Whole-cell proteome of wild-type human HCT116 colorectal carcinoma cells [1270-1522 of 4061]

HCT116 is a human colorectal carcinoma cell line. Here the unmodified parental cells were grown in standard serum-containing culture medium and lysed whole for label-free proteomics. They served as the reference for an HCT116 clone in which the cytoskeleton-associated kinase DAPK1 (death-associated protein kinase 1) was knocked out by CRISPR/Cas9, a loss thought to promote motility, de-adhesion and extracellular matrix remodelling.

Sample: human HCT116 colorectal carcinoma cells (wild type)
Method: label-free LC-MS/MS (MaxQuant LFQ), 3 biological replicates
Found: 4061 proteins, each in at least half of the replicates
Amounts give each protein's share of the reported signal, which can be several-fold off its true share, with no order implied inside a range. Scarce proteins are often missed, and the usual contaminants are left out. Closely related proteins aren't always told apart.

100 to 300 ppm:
ABHD14B (Putative protein-lysine deacylase ABHD14B) [Q96IU4]; ADA (Adenosine deaminase) [P00813]; ADGRE5 (Adhesion G protein-coupled receptor E5) [P48960]; AFG3L2 (Mitochondrial inner membrane m-AAA protease component AFG3L2) [Q9Y4W6]; ALDH3A2 (Aldehyde dehydrogenase family 3 member A2) [P51648]; ARMC1 (Armadillo repeat-containing protein 1) [Q9NVT9]; ARMT1 (Damage-control phosphatase ARMT1) [Q9H993]; BLVRB (Flavin reductase (NADPH)) [P30043]; CHERP (Calcium homeostasis endoplasmic reticulum protein) [Q8IWX8]; CMPK1 (UMP-CMP kinase) [P30085]; DARS1 (Aspartate--tRNA ligase, cytoplasmic) [P14868]; DIABLO (Diablo IAP-binding mitochondrial protein) [Q9NR28]; DNMBP (Dynamin-binding protein) [Q6XZF7]; DPP3 (Dipeptidyl peptidase 3) [Q9NY33].
EHD1 (EH domain-containing protein 1) [Q9H4M9]; EIF2S2 (Eukaryotic translation initiation factor 2 subunit 2) [P20042]; ELAC2 (Zinc phosphodiesterase ELAC protein 2) [Q9BQ52]; ETHE1 (Persulfide dioxygenase ETHE1, mitochondrial) [O95571]; FAM98B (Protein FAM98B) [Q52LJ0]; GAMT (Guanidinoacetate N-methyltransferase) [Q14353]; GATAD2B (Transcriptional repressor p66-beta) [Q8WXI9]; GEMIN5 (Gem-associated protein 5) [Q8TEQ6]; GLB1 (Beta-galactosidase) [P16278]; GLS (Glutaminase kidney isoform, mitochondrial) [O94925]; GNB2 (Guanine nucleotide-binding protein G(I)/G(S)/G(T) subunit beta-2) [P62879]; HINT2 (Adenosine 5'-monophosphoramidase HINT2) [Q9BX68]; HMGB2 (High mobility group protein B2) [P26583]; HSDL1 (Inactive hydroxysteroid dehydrogenase-like protein 1) [Q3SXM5].
HSPH1 (Heat shock protein 105 kDa) [Q92598]; IGF2BP2 (Insulin-like growth factor 2 mRNA-binding protein 2) [Q9Y6M1]; IPO11 (Importin-11) [Q9UI26]; ITGA6 (Integrin alpha-6) [P23229]; KTN1 (Kinectin) [Q86UP2]; LAMTOR5 (Ragulator complex protein LAMTOR5) [O43504]; MCMBP (Mini-chromosome maintenance complex-binding protein) [Q9BTE3]; MRPL45 (Large ribosomal subunit protein mL45) [Q9BRJ2]; MTA1 (Metastasis-associated protein MTA1) [Q13330]; NCEH1 (Neutral cholesterol ester hydrolase 1) [Q6PIU2]; NRAS/HRAS (GTPase NRas) [P01111]; NT5DC2 (5'-nucleotidase domain-containing protein 2) [Q9H857]; NUP88 (Nuclear pore complex protein Nup88) [Q99567]; OPA1 (Dynamin-like GTPase OPA1, mitochondrial) [O60313].
PAFAH1B3 (Platelet-activating factor acetylhydrolase IB subunit alpha1) [Q15102]; PCYOX1 (Prenylcysteine oxidase 1) [Q9UHG3]; PELP1 (Proline-, glutamic acid- and leucine-rich protein 1) [Q8IZL8]; PEPD (Xaa-Pro dipeptidase) [P12955]; PLCD3 (1-phosphatidylinositol 4,5-bisphosphate phosphodiesterase delta-3) [Q8N3E9]; POLRMT (DNA-directed RNA polymerase, mitochondrial) [O00411]; PPP3R1 (Calcineurin subunit B type 1) [P63098]; PSMD5 (26S proteasome non-ATPase regulatory subunit 5) [Q16401]; RAB5C (Ras-related protein Rab-5C) [P51148]; RAB8A (Ras-related protein Rab-8A) [P61006]; REEP6 (Receptor expression-enhancing protein 6) [Q96HR9]; RNF20 (E3 ubiquitin-protein ligase BRE1A) [Q5VTR2]; RPL19 (Large ribosomal subunit protein eL19) [P84098]; RPS25 (Small ribosomal subunit protein eS25) [P62851].
RPS9 (Small ribosomal subunit protein uS4) [P46781]; RRP9 (U3 small nucleolar RNA-interacting protein 2) [O43818]; SCFD1 (Sec1 family domain-containing protein 1) [Q8WVM8]; SCRN1 (Secernin-1) [Q12765]; SEPHS1 (Selenide, water dikinase 1) [P49903]; SLC2A1 (Solute carrier family 2, facilitated glucose transporter member 1) [P11166]; SNRPB/SNRPN (Small nuclear ribonucleoprotein-associated proteins B and B') [P14678]; SNRPC (U1 small nuclear ribonucleoprotein C) [P09234]; STX6 (Syntaxin-6) [O43752]; SUCLG2 (Succinate--CoA ligase [GDP-forming] subunit beta, mitochondrial) [Q96I99]; TES (Testin) [Q9UGI8]; THOC2 (THO complex subunit 2) [Q8NI27]; THOP1 (Thimet oligopeptidase) [P52888]; TPD52 (Tumor protein D52) [P55327].
TPM3 (Tropomyosin alpha-3 chain) [P06753]; UBE2A (Ubiquitin-conjugating enzyme E2 A) [P49459]; USO1 (General vesicular transport factor p115) [O60763].

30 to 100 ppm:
ABCF1 (ATP-binding cassette sub-family F member 1) [Q8NE71]; ACP1 (Low molecular weight phosphotyrosine protein phosphatase) [P24666]; ACSF3 (Malonate--CoA ligase ACSF3, mitochondrial) [Q4G176]; ACSL5 (Long-chain-fatty-acid--CoA ligase 5) [Q9ULC5]; ADAM9 (Disintegrin and metalloproteinase domain-containing protein 9) [Q13443]; AHCTF1 (Protein ELYS) [Q8WYP5]; AIP (AH receptor-interacting protein) [O00170]; AK4 (Adenylate kinase 4, mitochondrial) [P27144].
AKAP8L (A-kinase anchor protein 8-like) [Q9ULX6]; ALCAM (CD166 antigen) [Q13740]; APOO (MICOS complex subunit MIC26) [Q9BUR5]; ARHGAP18 (Rho GTPase-activating protein 18) [Q8N392]; ARPC4 (Actin-related protein 2/3 complex subunit 4) [P59998]; ATP5ME (ATP synthase F(0) complex subunit e, mitochondrial) [P56385]; ATP6V1C1 (V-type proton ATPase subunit C 1) [P21283]; B3GAT3 (Galactosylgalactosylxylosylprotein 3-beta-glucuronosyltransferase 3) [O94766].
BCAS2 (Pre-mRNA-splicing factor SPF27) [O75934]; BDH1 (D-beta-hydroxybutyrate dehydrogenase, mitochondrial) [Q02338]; CAPRIN1 (Caprin-1) [Q14444]; CAPZA2 (F-actin-capping protein subunit alpha-2) [P47755]; CBX1 (Chromobox protein homolog 1) [P83916]; CD109 (CD109 antigen) [Q6YHK3]; CDK1 (Cyclin-dependent kinase 1) [P06493]; CDK12 (Cyclin-dependent kinase 12) [Q9NYV4].
CDK2 (Cyclin-dependent kinase 2) [P24941]; CIZ1 (Cip1-interacting zinc finger protein) [Q9ULV3]; CLINT1 (Clathrin interactor 1) [Q14677]; CLPX (ATP-dependent clpX-like chaperone, mitochondrial) [O76031]; CMBL (Carboxymethylenebutenolidase homolog) [Q96DG6]; CNDP2 (Cytosolic non-specific dipeptidase) [Q96KP4]; COPS2 (COP9 signalosome complex subunit 2) [P61201]; COPS9 (COP9 signalosome complex subunit 9) [Q8WXC6].
CRKL (Crk-like protein) [P46109]; CRYZ (Quinone oxidoreductase) [Q08257]; CTBP2 (C-terminal-binding protein 2) [P56545]; CTTN (Src substrate cortactin) [Q14247]; CUL4A (Cullin-4A) [Q13619]; CWC27 (Spliceosome-associated protein CWC27 homolog) [Q6UX04]; CYRIB (CYFIP-related Rac1 interactor B) [Q9NUQ9]; DAP3 (Small ribosomal subunit protein mS29) [P51398].
DCTPP1 (dCTP pyrophosphatase 1) [Q9H773]; DDX19A (ATP-dependent RNA helicase DDX19A) [Q9NUU7]; DDX55 (ATP-dependent RNA helicase DDX55) [Q8NHQ9]; DECR1 (2,4-dienoyl-CoA reductase [(3E)-enoyl-CoA-producing], mitochondrial) [Q16698]; DEK (Protein DEK) [P35659]; DERL1 (Derlin-1) [Q9BUN8]; DLST (Dihydrolipoyllysine-residue succinyltransferase component of 2-oxoglutarate dehydrogenase complex, mitochondrial) [P36957]; DNAAF5 (Dynein axonemal assembly factor 5) [Q86Y56].
DNAJB1 (DnaJ homolog subfamily B member 1) [P25685]; DNTTIP2 (Deoxynucleotidyltransferase terminal-interacting protein 2) [Q5QJE6]; DUT (Deoxyuridine 5'-triphosphate nucleotidohydrolase, mitochondrial) [P33316]; DYNLRB1 (Dynein light chain roadblock-type 1) [Q9NP97]; ECI2 (Enoyl-CoA delta isomerase 2) [O75521]; EDC4 (Enhancer of mRNA-decapping protein 4) [Q6P2E9]; EFR3A (Protein EFR3 homolog A) [Q14156]; EIF1AX/EIF1AY (Eukaryotic translation initiation factor 1A, X-chromosomal) [P47813].
EIF3J (Eukaryotic translation initiation factor 3 subunit J) [O75822]; ELOC (Elongin-C) [Q15369]; EML4 (Echinoderm microtubule-associated protein-like 4) [Q9HC35]; ENOPH1 (Enolase-phosphatase E1) [Q9UHY7]; ETFB (Electron transfer flavoprotein subunit beta) [P38117]; EWSR1 (RNA-binding protein EWS) [Q01844]; EXOSC5 (Exosome complex component RRP46) [Q9NQT4]; FBLL1 (RNA 2'-O-methyltransferase FBLL1) [A6NHQ2].
FDFT1 (Squalene synthase) [P37268]; FDPS (Farnesyl pyrophosphate synthase) [P14324]; FUBP1 (Far upstream element-binding protein 1) [Q96AE4]; GBA1 (Lysosomal acid glucosylceramidase) [P04062]; GBE1 (1,4-alpha-glucan-branching enzyme) [Q04446]; GFM1 (Elongation factor G, mitochondrial) [Q96RP9]; GGA1 (ADP-ribosylation factor-binding protein GGA1) [Q9UJY5]; GLOD4 (Glyoxalase domain-containing protein 4) [Q9HC38].
GNAS (Guanine nucleotide-binding protein G(s) subunit alpha isoforms short) [P63092]; GNPDA1 (Glucosamine-6-phosphate deaminase 1) [P46926]; GPHN (Gephyrin) [Q9NQX3]; GSS (Glutathione synthetase) [P48637]; GTF2A1 (Transcription initiation factor IIA subunit 1) [P52655]; GYS1 (Glycogen [starch] synthase, muscle) [P13807]; IDH2 (Isocitrate dehydrogenase [NADP], mitochondrial) [P48735]; IL18 (Interleukin-18) [Q14116].
KPNA1 (Importin subunit alpha-5) [P52294]; LGALS3 (Galectin-3) [P17931]; LIMA1 (LIM domain and actin-binding protein 1) [Q9UHB6]; LSM4 (U6 snRNA-associated Sm-like protein LSm4) [Q9Y4Z0]; MBNL1 (Muscleblind-like protein 1) [Q9NR56]; MDC1 (Mediator of DNA damage checkpoint protein 1) [Q14676]; MDN1 (Midasin) [Q9NU22]; MESD (LRP chaperone MESD) [Q14696].
METAP1 (Methionine aminopeptidase 1) [P53582]; MFF (Mitochondrial fission factor) [Q9GZY8]; MKI67 (Proliferation marker protein Ki-67) [P46013]; MRPL3 (Large ribosomal subunit protein uL3m) [P09001]; MRPL4 (Large ribosomal subunit protein uL4m) [Q9BYD3]; MRPL47 (Large ribosomal subunit protein uL29m) [Q9HD33]; MSI2 (RNA-binding protein Musashi homolog 2) [Q96DH6]; MTCH2 (Mitochondrial carrier homolog 2) [Q9Y6C9].
MYG1 (MYG1 exonuclease) [Q9HB07]; MYO1B (Unconventional myosin-Ib) [O43795]; NDRG1 (Protein NDRG1) [Q92597]; NDUFB7 (NADH dehydrogenase [ubiquinone] 1 beta subcomplex subunit 7) [P17568]; NELFB (Negative elongation factor B) [Q8WX92]; NIP7 (60S ribosome subunit biogenesis protein NIP7 homolog) [Q9Y221]; NOL10 (Nucleolar protein 10) [Q9BSC4]; NUDT2 (Bis(5'-nucleosyl)-tetraphosphatase [asymmetrical]) [P50583].
NXN (Nucleoredoxin) [Q6DKJ4]; PCK2 (Phosphoenolpyruvate carboxykinase [GTP], mitochondrial) [Q16822]; PFKL (ATP-dependent 6-phosphofructokinase, liver type) [P17858]; PGLS (6-phosphogluconolactonase) [O95336]; PGRMC2 (Membrane-associated progesterone receptor component 2) [O15173]; PIN4 (Peptidyl-prolyl cis-trans isomerase NIMA-interacting 4) [Q9Y237]; PLXNB2 (Plexin-B2) [O15031]; PNPT1 (Polyribonucleotide nucleotidyltransferase 1, mitochondrial) [Q8TCS8].
PPIH (Peptidyl-prolyl cis-trans isomerase H) [O43447]; PSMB6 (Proteasome subunit beta type-6) [P28072]; PSMB7 (Proteasome subunit beta type-7) [Q99436]; PSME3 (Proteasome activator complex subunit 3) [P61289]; PTBP3 (Polypyrimidine tract-binding protein 3) [O95758]; PXN (Paxillin) [P49023]; PYCR2 (Pyrroline-5-carboxylate reductase 2) [Q96C36]; PYM1 (Partner of Y14 and mago) [Q9BRP8].
RAB14 (Ras-related protein Rab-14) [P61106]; RAB35 (Ras-related protein Rab-35) [Q15286]; RAVER1 (Ribonucleoprotein PTB-binding 1) [Q8IY67]; RBM42 (RNA-binding protein 42) [Q9BTD8]; RIOX2 (Ribosomal oxygenase 2) [Q8IUF8]; RPL35 (Large ribosomal subunit protein uL29) [P42766]; RPL36 (Large ribosomal subunit protein eL36) [Q9Y3U8]; RRP1B (Ribosomal RNA processing protein 1 homolog B) [Q14684].
S100A4 (Protein S100-A4) [P26447]; SART1 (U4/U6.U5 tri-snRNP-associated protein 1) [O43290]; SART3 (Spliceosome associated factor 3, U4/U6 recycling protein) [Q15020]; SCAMP1 (Secretory carrier-associated membrane protein 1) [O15126]; SCYL1 (N-terminal kinase-like protein) [Q96KG9]; SEC22B (Vesicle-trafficking protein SEC22b) [O75396]; SEL1L (Protein sel-1 homolog 1) [Q9UBV2]; SEPTIN7 (Septin-7) [Q16181].
SGPL1 (Sphingosine-1-phosphate lyase 1) [O95470]; SLC25A13 (Electrogenic aspartate/glutamate antiporter SLC25A13, mitochondrial) [Q9UJS0]; SMNDC1 (Survival of motor neuron-related-splicing factor 30) [O75940]; SNAPIN (SNARE-associated protein Snapin) [O95295]; SNRPF (Small nuclear ribonucleoprotein F) [P62306]; SNX9 (Sorting nexin-9) [Q9Y5X1]; STAT3 (Signal transducer and activator of transcription 3) [P40763]; STT3B (Dolichyl-diphosphooligosaccharide--protein glycosyltransferase subunit STT3B) [Q8TCJ2].
SUN2 (SUN domain-containing protein 2) [Q9UH99]; SYNE2 (Nesprin-2) [Q8WXH0]; TACO1 (Translational activator of cytochrome c oxidase 1) [Q9BSH4]; TBCE (Tubulin-specific chaperone E) [Q15813]; TCEA1 (Transcription elongation factor A protein 1) [P23193]; TCOF1 (Treacle protein) [Q13428]; TFAM (Transcription factor A, mitochondrial) [Q00059]; TFG (Protein TFG) [Q92734].
THOC5 (THO complex subunit 5) [Q13769]; THRAP3 (Thyroid hormone receptor-associated protein 3) [Q9Y2W1]; TJP1 (Tight junction protein 1) [Q07157]; TKFC (Triokinase/FMN cyclase) [Q3LXA3]; TM9SF4 (Transmembrane 9 superfamily member 4) [Q92544]; TMEM14C (Transmembrane protein 14C) [Q9P0S9]; TMEM161A (Transmembrane protein 161A) [Q9NX61]; TMEM33 (Transmembrane protein 33) [P57088].
TOMM34 (Mitochondrial import receptor subunit TOM34) [Q15785]; TOMM7 (Mitochondrial import receptor subunit TOM7 homolog) [Q9P0U1]; TRIP10 (Cdc42-interacting protein 4) [Q15642]; TRMT112 (Multifunctional methyltransferase subunit TRM112-like protein) [Q9UI30]; TST (Thiosulfate sulfurtransferase) [Q16762]; TUBB4A (Tubulin beta-4A chain) [P04350]; TYMP (Thymidine phosphorylase) [P19971]; UBA5 (Ubiquitin-like modifier-activating enzyme 5) [Q9GZZ9].
UFM1 (Ubiquitin-fold modifier 1) [P61960]; UMPS (Uridine 5'-monophosphate synthase) [P11172]; UPF1 (Regulator of nonsense transcripts 1) [Q92900]; UQCRB (Cytochrome b-c1 complex subunit 7) [P14927]; UROD (Uroporphyrinogen decarboxylase) [P06132]; WBP11 (WW domain-binding protein 11) [Q9Y2W2]; WDR82 (WD repeat-containing protein 82) [Q6UXN9]; XPNPEP1 (Xaa-Pro aminopeptidase 1) [Q9NQW7].
YBX1 (Y-box-binding protein 1) [P67809]; ZFR (Zinc finger RNA-binding protein) [Q96KR1]; ZMYM3 (Zinc finger MYM-type protein 3) [Q14202]; ZNF638 (Zinc finger protein 638) [Q14966].